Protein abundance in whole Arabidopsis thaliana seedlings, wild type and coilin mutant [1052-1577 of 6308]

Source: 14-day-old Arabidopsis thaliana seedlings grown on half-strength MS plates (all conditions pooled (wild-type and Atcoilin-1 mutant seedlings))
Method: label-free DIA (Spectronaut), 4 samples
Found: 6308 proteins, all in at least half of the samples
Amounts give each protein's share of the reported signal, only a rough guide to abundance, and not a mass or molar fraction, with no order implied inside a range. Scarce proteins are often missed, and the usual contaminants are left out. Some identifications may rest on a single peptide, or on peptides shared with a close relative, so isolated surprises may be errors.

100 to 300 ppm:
ACX1 – Peroxisomal acyl-coenzyme A oxidase 1
AHB2 – Anaerobic nitrite reductase AHB2
AIG2LB – AIG2-like protein B
APS2 – ATP sulfurylase 2
ASE2 – Amidophosphoribosyltransferase 2, chloroplastic
ASNAP2 – Alpha-soluble NSF attachment protein 2
At1g10590 – At1g10590/F20B24_1
AT1G56050.1
At1g72550 – Phenylalanine--tRNA ligase beta subunit, cytoplasmic
At2g14880 – DM2 domain-containing protein
At2g26340 – Expressed protein
At2g29290 – Tropinone reductase homolog At2g29290
AT2G37620.1
At2g45990 – Ribosomal RNA small subunit methyltransferase G
AT3G07480.1
At3g11400 – Eukaryotic translation initiation factor 3 subunit like protein
At3g11780 – MD-2-related lipid recognition domain-containing protein / ML domain-containing protein
AT3G27160.1
At3g44620 – acid phosphatase
At3g61080 – Protein-ribulosamine 3-kinase, chloroplastic
At4g10320 – Isoleucine--tRNA ligase, cytoplasmic
At4g19880 – Uncharacterized protein At4g19880
At4g26965 – NADH dehydrogenase [ubiquinone] 1 alpha subcomplex subunit 12
At4g27700 – Rhodanese-like domain-containing protein 14, chloroplastic
At5g13030 – Selenoprotein O
At5g25754 – Eukaryotic translation initiation factor 3 subunit L
At5g47190 – Large ribosomal subunit protein bL19cy
At5g47890 – NADH dehydrogenase [ubiquinone] 1 alpha subcomplex subunit 2
At5g64460 – Phosphoglycerate mutase-like protein 1
ATTI3 – Defensin-like protein 194
BGAL1 – Beta-galactosidase 1
BGLU22 – Beta-glucosidase 22
ChiC – Class V chitinase
CIP7 – COP1-interacting protein 7
CLPC2 – Chaperone protein ClpC2, chloroplastic
CLPT1 – ATP-dependent Clp protease ATP-binding subunit CLPT1, chloroplastic
CP12-2 – Calvin cycle protein CP12-2, chloroplastic
DHS2 – Phospho-2-dehydro-3-deoxyheptonate aldolase 2, chloroplastic
EDD1 – Glycine--tRNA ligase, chloroplastic/mitochondrial 2
EMB2247 – Valine--tRNA ligase, chloroplastic/mitochondrial 2
FER4 – Ferritin-4, chloroplastic
FKBP19 – Peptidyl-prolyl cis-trans isomerase FKBP19, chloroplastic
GAMMACA3 – Gamma carbonic anhydrase 3, mitochondrial
GC1 – Epimerase family protein SDR39U1 homolog, chloroplastic
GDI2 – Guanosine nucleotide diphosphate dissociation inhibitor 2
GPX2 – Probable glutathione peroxidase 2
GSDA – Guanosine deaminase
HDT2 – Histone deacetylase HDT2
HISN8 – Histidinol dehydrogenase, chloroplastic
IAR4 – Pyruvate dehydrogenase E1 component subunit alpha-2, mitochondrial
JAL33 – Jacalin-related lectin 33
KAB1 – Probable voltage-gated potassium channel subunit beta
LHCB3 – Chlorophyll a-b binding protein 3, chloroplastic
MLP34 – MLP-like protein 34
MORF8 – Multiple organellar RNA editing factor 8, chloroplastic/mitochondrial
NAD9 – NADH dehydrogenase [ubiquinone] iron-sulfur protein 3
NAP1;1 – Nucleosome assembly protein 1;1
NTF2 – Nuclear transport factor 2
NTF2A – Nuclear transport factor 2A
NTF2B – Nuclear transport factor 2B
PAA1 – Proteasome subunit alpha type-6-A
PCK1 – Phosphoenolpyruvate carboxykinase (ATP) 1
PCNA – Proliferating cellular nuclear antigen 1
PER21 – Peroxidase 21
PER45 – Peroxidase 45
PER71 – Peroxidase 71
PGDH3 – D-3-phosphoglycerate dehydrogenase 3, chloroplastic
PGIC – Glucose-6-phosphate isomerase, cytosolic
PHB3 – Prohibitin-3, mitochondrial
PME3 – Pectinesterase/pectinesterase inhibitor 3
PNSB1 – Photosynthetic NDH subunit of subcomplex B 1, chloroplastic
PRS4 – Ribose-phosphate pyrophosphokinase 4
PSA3 – Photosystem I assembly factor PSA3, chloroplastic
PYRB – Aspartate carbamoyltransferase, chloroplastic
RAD23C – Ubiquitin receptor RAD23c
RAF1.1 – Rubisco accumulation factor 1.1, chloroplastic
RANBP1A – Ran-binding protein 1 homolog a
RD21C – Probable cysteine protease RD21C
REC2 – Protein REDUCED CHLOROPLAST COVERAGE 2
RH3 – DEAD-box ATP-dependent RNA helicase 3, chloroplastic
RNJ – Ribonuclease J
RPL24B – Large ribosomal subunit protein eL24y
RPN11 – 26S proteasome non-ATPase regulatory subunit 14 homolog
RPN9B – 26S proteasome non-ATPase regulatory subunit 13 homolog B
SAL1 – 3'(2'),5'-bisphosphate nucleotidase 1
SCPL49 – Serine carboxypeptidase-like 49
SDH1-2 – Succinate dehydrogenase [ubiquinone] flavoprotein subunit 2, mitochondrial
SHM3 – Serine hydroxymethyltransferase 3, chloroplastic
SPS1 – Sucrose-phosphate synthase 1
SQD1 – UDP-sulfoquinovose synthase, chloroplastic
SR34A – Serine/arginine-rich splicing factor SR34A
TIF3E1 – Eukaryotic translation initiation factor 3 subunit E
TIF3H1 – Eukaryotic translation initiation factor 3 subunit H
TIF3K1 – Eukaryotic translation initiation factor 3 subunit K
TIL – Temperature-induced lipocalin-1
UGE3 – Bifunctional UDP-glucose 4-epimerase and UDP-xylose 4-epimerase 3
VDAC3 – Mitochondrial outer membrane protein porin 3
VHA-D – V-type proton ATPase subunit D
VLN2 – Villin-2

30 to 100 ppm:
AAE7 – Acetate/butyrate--CoA ligase AAE7, peroxisomal
AARE – Acylamino-acid-releasing enzyme
ABCE2 – ABC transporter E family member 2
ABCI7 – Protein ABCI7, chloroplastic
ACBP4 – Acyl-CoA-binding domain-containing protein 4
ACLA-1 – ATP-citrate synthase alpha chain protein 1
ACLA-3 – ATP-citrate synthase alpha chain protein 3
ACS – Acetyl-coenzyme A synthetase, chloroplastic/glyoxysomal
ACX3 – Acyl-coenzyme A oxidase 3, peroxisomal
ADF2 – Actin-depolymerizing factor 2
ADH1 – Alcohol dehydrogenase class-P
AGD2 – Probable aldo-keto reductase 2
AGT2 – Alanine--glyoxylate aminotransferase 2 homolog 1, mitochondrial
AHASS1 – Acetolactate synthase small subunit 1, chloroplastic
AKHSDH1 – Bifunctional aspartokinase/homoserine dehydrogenase 1, chloroplastic
AKHSDH2 – Bifunctional aspartokinase/homoserine dehydrogenase 2, chloroplastic
AKR2A – Ankyrin repeat domain-containing protein 2A
ALDH10A8 – Aminoaldehyde dehydrogenase ALDH10A8, chloroplastic
ALDH10A9 – Aminoaldehyde dehydrogenase ALDH10A9, peroxisomal
ALDH2C4 – Aldehyde dehydrogenase family 2 member C4
ALDH6B2 – Methylmalonate-semialdehyde dehydrogenase [acylating], mitochondrial
ALS – Acetolactate synthase, chloroplastic
AMC4 – Metacaspase-4
AOC4 – Allene oxide cyclase 4, chloroplastic
AP4M – AP-4 complex subunit mu
APA3 – Aspartic proteinase A3
APG3 – Peptide chain release factor APG3, chloroplastic
APX3 – L-ascorbate peroxidase 3
APXT – L-ascorbate peroxidase T, chloroplastic
ASP4 – Aspartate aminotransferase, cytoplasmic isozyme 2
ASPG1 – Protein ASPARTIC PROTEASE IN GUARD CELL 1
At1g04170 – protein-synthesizing GTPase
AT1G04530.1
At1g06690 – Uncharacterized oxidoreductase At1g06690, chloroplastic
At1g07440 – Tropinone reductase homolog At1g07440
At1g08880/At1g54690 – Probable histone H2AXa
At1g15730 – At1g15730/F7H2_7
At1g16350 – Inosine-5'-monophosphate dehydrogenase 2
At1g17220 – Translation initiation factor IF-2, chloroplastic
At1g18270 – Ketose-bisphosphate aldolase class-II family protein
At1g21200 – F16F4.11 protein
At1g21670 – (thale cress) hypothetical protein
At1g21680 – DPP6 N-terminal domain-like protein
At1g26520 – CobW C-terminal domain-containing protein
At1g27090 – (thale cress) hypothetical protein
At1g31160 – HINT 2
At1g32160 – At1g32160/F3C3_6
At1g32220 – Uncharacterized protein At1g32220, chloroplastic
At1g50380 – Prolyl endopeptidase
At1g52510 – (thale cress) hypothetical protein
At1g57770 – FAD/NAD(P)-binding oxidoreductase family protein
At1g60000 – AT1G60000 protein
At1g62020 – Coatomer subunit alpha-1
At1g63660 – GMP synthase [glutamine-hydrolyzing]
At1g66130 – NAD(P)-binding Rossmann-fold superfamily protein
At1g69510 – cAMP-regulated phosphoprotein 19-related protein
AT1G71920.2
At1g73110 – Ribulose bisphosphate carboxylase/oxygenase activase, chloroplastic
At1g75290 – NAD(P)-binding Rossmann-fold superfamily protein
At1g75790 – Sks18
At1g77060 – Carboxyvinyl-carboxyphosphonate phosphorylmutase, chloroplastic
At1g79010 – NADH dehydrogenase [ubiquinone] iron-sulfur protein 8-A, mitochondrial
At1g80480 – CobW C-terminal domain-containing protein
At2g04520 – Eukaryotic translation initiation factor 4C
AT2G17240.1
At2g17340 – Damage-control phosphatase At2g17340
At2g18110 – Elongation factor 1-delta 2
At2g20360 – NADH dehydrogenase [ubiquinone] 1 alpha subcomplex subunit 9, mitochondrial
At2g20760 – Clathrin light chain 1
At2g21385 – Uncharacterized protein
At2g21590 – Probable glucose-1-phosphate adenylyltransferase large subunit, chloroplastic
At2g21620 – (thale cress) hypothetical protein
At2g25970 – K Homology domain-containing protein
At2g33220 – NADH dehydrogenase [ubiquinone] 1 alpha subcomplex subunit 13-B
At2g34460 – Uncharacterized protein At2g34460, chloroplastic
At2g34740 – Probable protein phosphatase 2C 28
At2g37690 – phosphoribosylaminoimidazole carboxylase
At2g40290 – Eukaryotic translation initiation factor 2 subunit alpha homolog
At2g40660 – Nucleic acid-binding, OB-fold-like protein
At2g41950 – At2g41950/T6D20.26
At2g44050 – 6,7-dimethyl-8-ribityllumazine synthase, chloroplastic
At2g44210 – At2g44210/F4I1.2
At2g45300 – 3-phosphoshikimate 1-carboxyvinyltransferase, chloroplastic
At2g47640 – Small nuclear ribonucleoprotein Sm D2
At2g47710 – Adenine nucleotide alpha hydrolases-like superfamily protein
At3g02200 – Eukaryotic translation initiation factor 3 subunit M
At3g02760 – Histidine--tRNA ligase, cytoplasmic
At3g04600 – Tryptophan--tRNA ligase, cytoplasmic
At3g05900 – Uncharacterized protein
At3g07230 – Wound-induced basic protein
AT3G07720.1
At3g08943 – ARM repeat superfamily protein
At3g11930 – UspA domain-containing protein
At3g13860 – Chaperonin CPN60-like 2, mitochondrial
At3g16530 – Lectin-like protein At3g16530
At3g26450 – Major latex protein, putative
At3g43540 – Initiation factor 4F subunit (DUF1350)
AT3G55200.1
At3g56460 – Enoyl reductase (ER) domain-containing protein
At3g57050 – Cystathionine beta-lyase, chloroplastic
At3g59980 – (thale cress) hypothetical protein
At4g02370 – AT4g02370 protein
At4g08520 – Coatomer subunit zeta-3
At4g13180 – Uncharacterized protein
AT4G16100.1
AT4G17100.1
At4g17560 – Large ribosomal subunit protein bL19cz
At4g18930 – Cyclic phosphodiesterase
At4g19470 – Leucine-rich repeat (LRR) family protein
At4g20440 – Small nuclear ribonucleoprotein-associated protein
At4g21580 – Enoyl reductase (ER) domain-containing protein
At4g22490 – RCc3-like protein
At4g27450 – (thale cress) hypothetical protein
At4g29120 – Probable 3-hydroxyisobutyrate dehydrogenase-like 1, mitochondrial
At4g29270 – Acid phosphatase
At4g30620 – Nucleoid-associated protein At4g30620, chloroplastic
At4g31530 – NAD(P)-binding domain-containing protein
At4g33640 – Costars family protein At4g33640
At4g33760 – Aspartate--tRNA ligase, chloroplastic/mitochondrial
At4g36195 – Prolyl carboxypeptidase like protein
At4g38225 – Glycerol kinase
At4g39190 – Nucleolar-like protein
AT5G04110.1
AT5G04400.1
At5g08650 – Translation factor GUF1 homolog, chloroplastic
At5g10920 – Argininosuccinate lyase, chloroplastic
At5g12110 – Elongation factor 1-beta 1
At5g13980 – Probable alpha-mannosidase At5g13980
At5g14910 – AT5g14910/F2G14_30
At5g17530 – phosphoglucomutase (alpha-D-glucose-1,6-bisphosphate-dependent)
At5g19370 – Rhodanese-like/PpiC domain-containing protein 12, chloroplastic
At5g19860 – Uncharacterized protein
At5g20160 – H/ACA ribonucleoprotein complex subunit 2
At5g22580 – Stress-response A/B barrel domain-containing protein At5g22580
At5g23250 – Succinate--CoA ligase [ADP-forming] subunit alpha-2, mitochondrial
At5g26710 – Glutamate--tRNA ligase, cytoplasmic
At5g35170 – Adenylate kinase 5, chloroplastic
AT5G36210.1
AT5G43960.1
At5g45170 – Haloacid dehalogenase-like hydrolase (HAD) superfamily protein
At5g48220 – indole-3-glycerol-phosphate synthase
At5g52190 – At5g52190
At5g52970 – Thylakoid lumenal 15.0 kDa protein 2, chloroplastic
AT5G56350.1
At5g65840 – Thioredoxin superfamily protein
ATJ3 – Chaperone protein dnaJ 3
ATP1 – Probable pterin-4-alpha-carbinolamine dehydratase, chloroplastic
BAM2 – Beta-amylase 2, chloroplastic
BAM3 – Beta-amylase 3, chloroplastic
BCA5 – Beta carbonic anhydrase 5, chloroplastic
BCCP2 – Biotin carboxyl carrier protein of acetyl-CoA carboxylase 2, chloroplastic
BETAB-AD – Beta-adaptin-like protein B
BIP2 – Heat shock 70 kDa protein BIP2
BOU – Mitochondrial carnitine/acylcarnitine carrier-like protein
BPA1 – Binding partner of ACD11 1
BSD2 – Protein BUNDLE SHEATH DEFECTIVE 2, chloroplastic
BXL4 – Beta-D-xylosidase 4
CAO – Signal recognition particle 43 kDa protein, chloroplastic
CATHB3 – Cathepsin B-like protease 3
CBR2 – NADH-cytochrome b5 reductase-like protein
CCT6A – T-complex protein 1 subunit zeta 1
CHC1 – Clathrin heavy chain 1
CHI1 – Chalcone--flavanone isomerase 1
CHLH – Magnesium-chelatase subunit ChlH, chloroplastic
CLPB3 – Chaperone protein ClpB3, chloroplastic
CLPD – Chaperone protein ClpD, chloroplastic
CML13 – Probable calcium-binding protein CML13
CPN10-1 – 10 kDa chaperonin 1, chloroplastic
CRD1 – Magnesium-protoporphyrin IX monomethyl ester [oxidative] cyclase, chloroplastic
CRRSP38 – Cysteine-rich repeat secretory protein 38
CRT2 – Calreticulin-2
CSY3 – Citrate synthase 3, peroxisomal
CURT1C – Protein CURVATURE THYLAKOID 1C, chloroplastic
CYCLASE1 – Cyclase-like protein 1
CYN – Cyanate hydratase
CYOP – Probable cytosolic oligopeptidase A
CYP18-2 – Peptidyl-prolyl cis-trans isomerase CYP18-2
CYP19-3 – Peptidyl-prolyl cis-trans isomerase CYP19-3
CYP71B6 – Cytochrome P450 71B6
CYP97C1 – Carotene epsilon-monooxygenase, chloroplastic
DAPB1 – 4-hydroxy-tetrahydrodipicolinate reductase 1, chloroplastic
DDI1 – Protein DNA-DAMAGE INDUCIBLE 1
DEGP8 – Protease Do-like 8, chloroplastic
DHS1 – Phospho-2-dehydro-3-deoxyheptonate aldolase 1, chloroplastic
DIM – Delta(24)-sterol reductase
DJ1F – DJ-1 protein homolog F
DRP2B – Dynamin-2B
DSK2A – Ubiquitin domain-containing protein DSK2a
DSK2B – Ubiquitin domain-containing protein DSK2b
EIF(ISO)4G1 – Eukaryotic translation initiation factor isoform 4G-1
EIF2B – Eukaryotic translation initiation factor 2 subunit beta
EIF4A3 – Eukaryotic initiation factor 4A-III homolog
EIF6-2 – Eukaryotic translation initiation factor 6-2
EMB2369 – Leucine--tRNA ligase, chloroplastic/mitochondrial
EMB2761 – Threonine--tRNA ligase, chloroplastic/mitochondrial 2
EMB2768 – Tyrosine--tRNA ligase, chloroplastic/mitochondrial
ENODL14 – Early nodulin-like protein 14
ERD15 – Protein EARLY RESPONSIVE TO DEHYDRATION 15
ERF1-2 – Eukaryotic peptide chain release factor subunit 1-2
FAH – Fumarylacetoacetase
FKBP12 – Peptidyl-prolyl cis-trans isomerase FKBP12
FKBP62 – Peptidyl-prolyl cis-trans isomerase FKBP62
FKFBP – 6-phosphofructo-2-kinase/fructose-2,6-bisphosphatase
FLA2 – Fasciclin-like arabinogalactan protein 2
FYPP1 – Phytochrome-associated serine/threonine-protein phosphatase 1
G6PD1 – Glucose-6-phosphate 1-dehydrogenase 1, chloroplastic
G6PD5 – Glucose-6-phosphate 1-dehydrogenase 5, cytoplasmic
GAL1 – Galactokinase
GATB – Glutamyl-tRNA(Gln) amidotransferase subunit B, chloroplastic/mitochondrial
GDPDL3 – Glycerophosphodiester phosphodiesterase GDPDL3
GGP1 – Gamma-glutamyl peptidase 1
GLPK – Glycerol kinase
GLT1 – Glutamate synthase 1 [NADH], chloroplastic
GLX2-2 – Hydroxyacylglutathione hydrolase cytoplasmic
GLX2-4 – Probable hydroxyacylglutathione hydrolase 2, chloroplastic
GRXC4 – Glutaredoxin-C4
GRXS12 – Monothiol glutaredoxin-S12, chloroplastic
GSH2 – Glutathione synthetase, chloroplastic
GSTU17 – Glutathione S-transferase U17
HACL – 2-hydroxyacyl-CoA lyase
HCF101 – Fe-S cluster assembly factor HCF101, chloroplastic
HEXO1 – Beta-hexosaminidase 1
HISN1A – ATP phosphoribosyltransferase 1, chloroplastic
HISN1B – ATP phosphoribosyltransferase 2, chloroplastic
HOP2 – Hsp70-Hsp90 organizing protein 2
HS1 – Stress-response A/B barrel domain-containing protein HS1
HSP70-5 – Heat shock 70 kDa protein 5
IDH5 – Isocitrate dehydrogenase [NAD] catalytic subunit 5, mitochondrial
IF3-2 – Translation initiation factor IF3-2, chloroplastic
IGPS – Indole-3-glycerol phosphate synthase, chloroplastic
IMDH2 – 3-isopropylmalate dehydrogenase 2, chloroplastic
IMPL1 – Phosphatase IMPL1, chloroplastic
IPMS2 – 2-isopropylmalate synthase 2, chloroplastic
IPP1 – Isopentenyl-diphosphate Delta-isomerase I, chloroplastic
ISPD – 2-C-methyl-D-erythritol 4-phosphate cytidylyltransferase, chloroplastic
ISPH – 4-hydroxy-3-methylbut-2-enyl diphosphate reductase, chloroplastic
ISS1 – Aromatic aminotransferase ISS1
IVD – Isovaleryl-CoA dehydrogenase, mitochondrial
KAI2 – Probable esterase KAI2
KAT1 – 3-ketoacyl-CoA thiolase 1, peroxisomal
KAT5 – 3-ketoacyl-CoA thiolase 5, peroxisomal
KTI4 – Kunitz trypsin inhibitor 4
LACS4 – Long chain acyl-CoA synthetase 4
LAP2 – Leucine aminopeptidase 2, chloroplastic
LEC – Lectin-like protein LEC
LIR1 – Light-regulated protein 1, chloroplastic
LTA3 – Dihydrolipoyllysine-residue acetyltransferase component 1 of pyruvate dehydrogenase complex, mitochondrial
LTP2 – Non-specific lipid-transfer protein 2
LYSA2 – Diaminopimelate decarboxylase 2, chloroplastic
MAM1 – Methylthioalkylmalate synthase 1, chloroplastic
MAP1B – Methionine aminopeptidase 1B, chloroplastic
MBD10 – Methyl-CpG-binding domain-containing protein 10
MCCA – Methylcrotonoyl-CoA carboxylase subunit alpha, mitochondrial
MES10 – Methylesterase 10
MLP328 – MLP-like protein 328
MMT1 – Methionine S-methyltransferase
MSRB9 – Peptide methionine sulfoxide reductase B9
MUR1 – GDP-mannose 4,6 dehydratase 2
MVD1 – Diphosphomevalonate decarboxylase MVD1, peroxisomal
NAA15 – N-terminal acetyltransferase A complex auxiliary subunit NAA15
NAD-ME2 – NAD-dependent malic enzyme 2, mitochondrial
NDC1 – Alternative NAD(P)H-ubiquinone oxidoreductase C1, chloroplastic/mitochondrial
ndhI – NAD(P)H-quinone oxidoreductase subunit I, chloroplastic
ndhJ – NAD(P)H-quinone oxidoreductase subunit J, chloroplastic
ndhM – NAD(P)H-quinone oxidoreductase subunit M, chloroplastic
ndhN – NAD(P)H-quinone oxidoreductase subunit N, chloroplastic
NEET – CDGSH iron-sulfur domain-containing protein NEET
NIA2 – Nitrate reductase [NADH] 2
NSF – Vesicle-fusing ATPase
NSP5 – Thiohydroximate-O-sulfate sulfur/sulfate-lyase (nitrile-forming) NSP5
NUCL1 – Nucleolin 1
NUDT3 – Nudix hydrolase 3
OEP163 – Outer envelope pore protein 16-3, chloroplastic/mitochondrial
OTC – Ornithine transcarbamylase, chloroplastic
OVA2 – Isoleucine--tRNA ligase, chloroplastic/mitochondrial
OVA3 – Glutamate--tRNA ligase, chloroplastic/mitochondrial
OVA4 – Tryptophan--tRNA ligase, chloroplastic/mitochondrial
OVA7 – Serine--tRNA ligase, chloroplastic/mitochondrial
OXP1 – 5-oxoprolinase 1
P5CSA – Delta-1-pyrroline-5-carboxylate synthase A
P5CSB – Delta-1-pyrroline-5-carboxylate synthase B
PAB3 – Polyadenylate-binding protein 3
PAE7 – Pectin acetylesterase 7
PAP12 – Probable plastid-lipid-associated protein 12, chloroplastic
PAP4 – Probable plastid-lipid-associated protein 4, chloroplastic
PAP8 – Probable plastid-lipid-associated protein 8, chloroplastic
PAP9 – Probable plastid-lipid-associated protein 9, chloroplastic
PAT – Bifunctional aspartate aminotransferase and glutamate/aspartate-prephenate aminotransferase
PATL4 – Patellin-4
PBD1 – Proteasome subunit beta type-2-A
PDF1B – Peptide deformylase 1B, chloroplastic/mitochondrial
PDH-E1 BETA – Pyruvate dehydrogenase E1 component subunit beta-2, chloroplastic
PDIL1-2 – Protein disulfide isomerase-like 1-2
PDS – 15-cis-phytoene desaturase, chloroplastic/chromoplastic
PER12 – Peroxidase 12
PER33 – Peroxidase 33
PES1 – Phytyl ester synthase 1, chloroplastic
PFK7 – ATP-dependent 6-phosphofructokinase 7
PFP-BETA1 – Pyrophosphate--fructose 6-phosphate 1-phosphotransferase subunit beta 1
PGR5 – Protein PROTON GRADIENT REGULATION 5, chloroplastic
PHB1 – Prohibitin-1, mitochondrial
PHOS32 – Universal stress protein PHOS32
PIN1 – Peptidyl-prolyl cis-trans isomerase Pin1
PIP – Proline iminopeptidase
PIP1-2 – Aquaporin PIP1-2
PIP1-3 – Aquaporin PIP1-3
PK – Pyridoxal kinase
PMM – Phosphomannomutase
PNSB2 – Photosynthetic NDH subunit of subcomplex B 2, chloroplastic
PNSL1 – Photosynthetic NDH subunit of lumenal location 1, chloroplastic
PP2A3 – Serine/threonine-protein phosphatase PP2A-3 catalytic subunit
PP2AA2 – Serine/threonine-protein phosphatase 2A 65 kDa regulatory subunit A beta isoform
PP2AA3 – Serine/threonine-protein phosphatase 2A 65 kDa regulatory subunit A gamma isoform
PPDK – Pyruvate, phosphate dikinase 1, chloroplastic
PPOX1 – Protoporphyrinogen oxidase 1, chloroplastic
PPOX2 – Pyridoxine/pyridoxamine 5'-phosphate oxidase 2
PRF1 – Profilin-1
PRL1 – Protein pleiotropic regulatory locus 1
PSA2 – Protein PHOTOSYSTEM I ASSEMBLY 2, chloroplastic
PSAT1 – Phosphoserine aminotransferase 1, chloroplastic
PSB28 – Photosystem II reaction center PSB28 protein, chloroplastic
psbL – Photosystem II reaction center protein L
PSRP5 – Large ribosomal subunit protein cL37
PUR2 – Phosphoribosylamine--glycine ligase, chloroplastic
PUR5 – Phosphoribosylformylglycinamidine cyclo-ligase, chloroplastic
PYD1 – Dihydropyrimidine dehydrogenase (NADP(+)), chloroplastic
PYRD – Riboflavin biosynthesis protein PYRD, chloroplastic
QCR7-1 – Cytochrome b-c1 complex subunit 7-1, mitochondrial
QCR9 – Cytochrome b-c1 complex subunit 9, mitochondrial
RACK1B – Small ribosomal subunit protein RACK1y
RAD52-2 – DNA repair RAD52-like protein 2, chloroplastic
RBG5 – Glycine-rich RNA-binding protein 5, mitochondrial
RBP45B – Polyadenylate-binding protein RBP45B
RBP45C – Polyadenylate-binding protein RBP45C
RCE1 – NEDD8-conjugating enzyme Ubc12
RD19A – Cysteine protease RD19A
REC1 – Protein REDUCED CHLOROPLAST COVERAGE 1
RFNR2 – Ferredoxin--NADP reductase, root isozyme 2, chloroplastic
RFS2 – Probable galactinol--sucrose galactosyltransferase 2
RGP5 – Probable UDP-arabinopyranose mutase 5
RH37 – DEAD-box ATP-dependent RNA helicase 37
RH38 – DEAD-box ATP-dependent RNA helicase 38
RHM1 – Trifunctional UDP-glucose 4,6-dehydratase/UDP-4-keto-6-deoxy-D-glucose 3,5-epimerase/UDP-4-keto-L-rhamnose-reductase RHM1
RPL17 – Large ribosomal subunit protein bL17c
RPL17B – Large ribosomal subunit protein uL22y
RPL19B – Large ribosomal subunit protein eL19z
RPL32B – Large ribosomal subunit protein eL32y
RPL35AB – Large ribosomal subunit protein eL33z
RPL37A/RPL37B/RPL37C – Large ribosomal subunit protein eL37z
RPL8C – Large ribosomal subunit protein uL2x
RPN10 – 26S proteasome non-ATPase regulatory subunit 4 homolog
RPN2A – 26S proteasome non-ATPase regulatory subunit 1 homolog A
RPN6 – 26S proteasome non-ATPase regulatory subunit 11 homolog
RPN8A – 26S proteasome non-ATPase regulatory subunit 7 homolog A
rpoA – DNA-directed RNA polymerase subunit alpha
RPP2D – Large ribosomal subunit protein P2w
RPP3A – Large ribosomal subunit protein P3z
RPS11C – Small ribosomal subunit protein uS17x
rps12-A – Small ribosomal subunit protein uS12cz/uS12cy
RPS14C – Small ribosomal subunit protein uS11x
RPS15D – Small ribosomal subunit protein uS19x
rps18 – Small ribosomal subunit protein bS18c
RPS19C – Small ribosomal subunit protein eS19x
RPS23B – Small ribosomal subunit protein uS12y
RPS24A – Small ribosomal subunit protein eS24z
RPS26A – Small ribosomal subunit protein eS26y
RPS26C – Small ribosomal subunit protein eS26x
RPS30A – Small ribosomal subunit protein eS30z/eS30y/eS30x
RPT2A – 26S proteasome regulatory subunit 4 homolog A
RPT5B – 26S proteasome regulatory subunit 6A homolog B
RPT6A – 26S proteasome regulatory subunit 8 homolog A
RS41 – Serine/arginine-rich splicing factor RS41
RSZ22A – Serine/arginine-rich splicing factor RSZ22A
S-ACP-DES1 – Stearoyl-[acyl-carrier-protein] 9-desaturase 1, chloroplastic
SAM2 – S-adenosylmethionine synthase 2
SBE2.1 – 1,4-alpha-glucan-branching enzyme 2-1, chloroplastic/amyloplastic
SBE2.2 – 1,4-alpha-glucan-branching enzyme 2-2, chloroplastic/amyloplastic
SBT1.7 – Subtilisin-like protease SBT1.7
SCL33 – Serine/arginine-rich SC35-like splicing factor SCL33
SDH5 – Succinate dehydrogenase subunit 5, mitochondrial
SKL1 – Probable inactive shikimate kinase like 1, chloroplastic
SKP1A – SKP1-like protein 1A
SKU5 – Monocopper oxidase-like protein SKU5
SOQ1 – Protein SUPPRESSOR OF QUENCHING 1, chloroplastic
SOT16 – Cytosolic sulfotransferase 16
SOT17 – Cytosolic sulfotransferase 17
SPR1 – Protein SPIRAL1
SRK2A – Serine/threonine-protein kinase SRK2A
SSU2 – 3-isopropylmalate dehydratase small subunit 2
STR10 – Rhodanese-like domain-containing protein 10
STR16 – Thiosulfate sulfurtransferase 16, chloroplastic
STR9 – Rhodanese-like domain-containing protein 9, chloroplastic
SUFE1 – SufE-like protein 1, chloroplastic/mitochondrial
SUMO1 – Small ubiquitin-related modifier 1
SUR1 – S-alkyl-thiohydroximate lyase SUR1
SUS1 – Sucrose synthase 1
TAT – Tyrosine aminotransferase
TIC22 – Protein TIC 22, chloroplastic
TIF3B1 – Eukaryotic translation initiation factor 3 subunit B
TIF3C1 – Eukaryotic translation initiation factor 3 subunit C
TIF3I1 – Eukaryotic translation initiation factor 3 subunit I
TIM9 – Mitochondrial import inner membrane translocase subunit TIM9
TL20.3 – Thylakoid lumenal protein TL20.3, chloroplastic
TOC159 – Translocase of chloroplast 159, chloroplastic
TPL – Protein TOPLESS
TRN1 – Transportin-1
TRX5 – Thioredoxin H5
TSN2 – Ribonuclease TUDOR 2
TUBA1 – Tubulin alpha-1 chain
UBP12 – Ubiquitin C-terminal hydrolase 12
UBP6 – Ubiquitin carboxyl-terminal hydrolase 6
UCRQ-1/UCRQ-2 – Cytochrome b-c1 complex subunit 8-1, mitochondrial
UCRY – Cytochrome b-c1 complex subunit 10, mitochondrial
UEV1D – Ubiquitin-conjugating enzyme E2 variant 1D
UGE1 – Bifunctional UDP-glucose 4-epimerase and UDP-xylose 4-epimerase 1
UGT74B1 – UDP-glycosyltransferase 74B1
UGT74D1 – UDP-glycosyltransferase 74D1
UGT89C1 – Flavonol 7-O-rhamnosyltransferase
UMK3 – UMP-CMP kinase 3
VHA-B2 – V-type proton ATPase subunit B2
VHA-G1 – V-type proton ATPase subunit G1
VSP1 – Vegetative storage protein 1
VTC4 – Inositol-phosphate phosphatase
VTE1 – Tocopherol cyclase, chloroplastic
VTE3 – 2-methyl-6-phytyl-1,4-hydroquinone methyltransferase, chloroplastic
XK2 – Xylulose kinase 2
XYLA – Xylose isomerase